Title: gamma-Glutamylvaline

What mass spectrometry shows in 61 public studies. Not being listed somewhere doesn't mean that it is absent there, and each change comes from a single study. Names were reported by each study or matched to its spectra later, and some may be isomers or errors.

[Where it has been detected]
  blood plasma (Homo sapiens)	12 studies
  blood serum (Homo sapiens)	6 studies
  blood serum (Mus musculus)	6 studies
  blood plasma (Mus musculus)	5 studies
  urine (Homo sapiens)	3 studies
  cecal contents (Mus musculus)	2 studies
  lung (Mus musculus)	2 studies
  liver (Mus musculus)	2 studies
  right ventricle (Rattus norvegicus)	2 studies
  cultured cells (Synechococcus elongatus)	2 studies
  edible part (Allium cepa)	1 study
  edible part (Allium sativum)	1 study
  skeletal muscle (Bos taurus)	1 study
  MDCK cells (Canis lupus familiaris)	1 study
  fruit (Eriobotrya japonica)	1 study
  latex (Hevea brasiliensis)	1 study
  MDA-MB-468 cells (Homo sapiens)	1 study
  scalp (Homo sapiens)	1 study
  blood serum (Homo sapiens with Plasmodium falciparum)	1 study
  liver (Homo sapiens)	1 study
  fallopian tube epithelial cells (Homo sapiens)	1 study
  ovarian cancer cells (Homo sapiens)	1 study
  esophagus (Homo sapiens)	1 study
  red blood cells (Homo sapiens)	1 study
  cerebrospinal fluid (Homo sapiens)	1 study
  T cells (Homo sapiens)	1 study
  IMR-90 cells (Homo sapiens)	1 study
  cecal contents (Mus musculus with Clostridioides difficile)	1 study
  blood (Mus musculus)	1 study
  blood plasma (Mus musculus with Plasmodium chabaudi)	1 study
  cecum (Mus musculus with Escherichia coli)	1 study
  Fh1fl/fl cells (Mus musculus)	1 study
  Fh1-/- cells (Mus musculus)	1 study
  heart (Mus musculus)	1 study
  kidney (Mus musculus)	1 study
  cultured kidney cells (Mus musculus)	1 study
  colon contents (Mus musculus)	1 study
  colon mucosa (Mus musculus)	1 study
  bronchoalveolar lavage fluid (Mus musculus)	1 study
  red blood cells (Mus musculus)	1 study
  rumen fluid (Ovis aries)	1 study
  fruit (Phoenix dactylifera)	1 study
  hippocampus (Rattus norvegicus)	1 study
  blood plasma (Rattus norvegicus)	1 study
  feces (microbial community with Homo sapiens)	1 study

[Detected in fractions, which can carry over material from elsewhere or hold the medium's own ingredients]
  heart interstitial fluid, interstitial fluid (Mus musculus)	1 study
  kidney interstitial fluid, interstitial fluid (Mus musculus)	1 study
  liver interstitial fluid, interstitial fluid (Mus musculus)	1 study
  lung interstitial fluid, interstitial fluid (Mus musculus)	1 study

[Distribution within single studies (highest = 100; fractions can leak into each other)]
  Mus musculus: liver 100, kidney 62, lung 22, heart 7
  Mus musculus: liver interstitial fluid interstitial fluid 100, kidney interstitial fluid interstitial fluid 41, lung interstitial fluid interstitial fluid 18, heart interstitial fluid interstitial fluid 9

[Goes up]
  obesity without neuropathy vs lean controls [blood plasma of obese adults vs blood plasma of lean adults without neuropathy]: 2.2-fold (n=43)
  obese with neuropathy vs lean controls [blood plasma of obese adults vs blood plasma of lean adults without neuropathy]: 2.2-fold (n=43)
  STZ plus high-fat diet (STAM) vs control at 10 weeks of age [serum of male C57BL/6 STAM-model mice at 10 weeks of age]: 1.6-fold (n=5)
  30 h after C. difficile challenge vs before challenge [cecal content of cefoperazone-treated adult C57BL/6 mice]: 3.6-fold (n=7)
  amoxicillin vs vehicle [luminal contents of the cecum of C57BL/6 mice]: 4.8-fold (n=6)
  amoxicillin vs vehicle [luminal contents of the colon of C57BL/6 mice]: 4.9-fold (n=5)
  20 days vs 8 days after biotin labelling, wild-type biotin-labelled cells [red blood cells of adult male C57BL/6 mice]: 1.6-fold (n=4)
  monocrotaline with vehicle vs control [right ventricular free wall of adult male rats]: 2-fold (n=10)
  pasture-finished vs grain-finished [cooked pectoralis profundus muscle of Black Angus cattle]: 1.9-fold (n=18)

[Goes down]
  high-dose glucagon infusion 71 h vs before infusion [blood plasma of healthy adults with overweight or obesity]: 1.7-fold (n=10)
  high-dose glucagon vs placebo, both at 71 h of infusion [blood plasma of healthy adults with overweight or obesity]: 1.8-fold (n=10)
  ozone vs air exposure, both on normal drinking water [serum of adult male C57BL/6J mice]: 1.7-fold (n=8)
  week 2 vs week 1 after diagnosis [stool of people with primary Clostridioides difficile infection]: 2.1-fold (n=46)
  week 4 vs week 1 after diagnosis [stool of people with primary Clostridioides difficile infection]: 2.2-fold (n=36)
  Fh1 knockout vs Fh1fl/fl, both with non-targeting siRNA [mouse Fh1-/- kidney-derived cell clones CL1 and CL19 vs mouse Fh1fl/fl kidney-derived cells]: 9.1-fold (n=5)
  Prdx2 knockout vs wild type, biotin-labelled cells at 20 days [red blood cells of adult male C57BL/6 mice]: 1.7-fold (n=4)
  SC144 vs vehicle, both in monocrotaline rats [right ventricular free wall of adult male rats]: 1.7-fold (n=10)

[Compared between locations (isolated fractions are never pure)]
  kidney vs heart [Mus musculus]: 5.5-fold higher (n=8)
  kidney vs heart interstitial fluid [Mus musculus interstitial fluid]: 3.4-fold higher (n=8)
  liver vs heart [Mus musculus]: 11-fold higher (n=8)
  liver vs heart interstitial fluid [Mus musculus interstitial fluid]: 7.4-fold higher (n=8)
  lung vs heart [Mus musculus]: 2.7-fold higher (n=7)
  lung vs heart interstitial fluid [Mus musculus interstitial fluid]: 2.6-fold higher (n=8)